**mdaB – NADPH:quinone oxidoreductase MdaB in Escherichia coli**

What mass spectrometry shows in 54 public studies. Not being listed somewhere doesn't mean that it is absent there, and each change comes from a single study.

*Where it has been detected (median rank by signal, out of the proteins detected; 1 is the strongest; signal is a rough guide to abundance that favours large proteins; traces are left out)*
cultured cells (Escherichia coli with Escherichia virus T7) — rank 790 of 2700 (1 study)
cultured cells (Escherichia coli with Eggerthella lenta) — rank 590 of 1300 (1 study)
cultured cells — rank 770 of 1800 (50 studies, middle half 620 to 970)
cultured cells (Escherichia coli with Escherichia phage hildybeyeler) — rank 1300 of 2400 (1 study)
biofilm — rank 1600 of 2400 (1 study)

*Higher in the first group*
nitroxoline-resistant mutant M1 vs wild type, in Escherichia coli ATCC 25922 grown to early stationary phase in Mueller-Hinton broth: 3.9x (n=4)
nitroxoline-resistant mutant M7 vs wild type, in Escherichia coli ATCC 25922 grown to early stationary phase in Mueller-Hinton broth: 3.6x (n=4)
nitroxoline-resistant mutant M10 vs wild type, in Escherichia coli ATCC 25922 grown to early stationary phase in Mueller-Hinton broth: 4.7x (n=4)
lon E240K suppressor vs rnpA49 parent, both at 30 C, in Escherichia coli K-12 MG1655 cultures: 1.4x (n=2)
lon E240K suppressor vs rnpA49 parent, both at 40 C, in Escherichia coli K-12 MG1655 cultures: 1.5x (n=2)
recA deletion vs wild type, both treated with ciprofloxacin, in Escherichia coli clinical isolate FI14 cultures in LB medium: 1.7x (n=6)
stationary phase (22 h) vs exponential phase (3 h), in Escherichia coli BLR(DE3) cells grown in Luria Bertani broth: 2.9x (n=5)

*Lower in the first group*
human serum vs RPMI medium, 2 h, in Escherichia coli clinical strain B36 cells: 1.7x (n=6)
human serum vs RPMI medium, 2 h, in Escherichia coli clinical strain MS14384 cells: 1.8x (n=6)
90 min outgrowth vs stationary phase (0 min), in Escherichia coli K-12 cells growing in LB: 2.3x (n=2)
sdsR deletion vs wild type, in Escherichia coli K-12 MG1655 cells grown in Gutnick minimal medium and nitrogen-starved for 24 h: 1.5x (n=3)
K4M* strain vs K4e parental strain, in engineered formatotrophic Escherichia coli K4 strains: 2.4x (n=3)
evolved K4Me2 vs K4e parental strain, in engineered formatotrophic Escherichia coli K4 strains: 1.6x (n=3)
Resc4 expression vs natural metC expression, in soluble fraction of E. coli delta metC cells grown in minimal medium to stationary phase: 1.6x (n=3)
tsp deletion vs wild type, in Escherichia coli K-12 MG1655 cells in late stationary phase LB culture: 1.6x (n=3)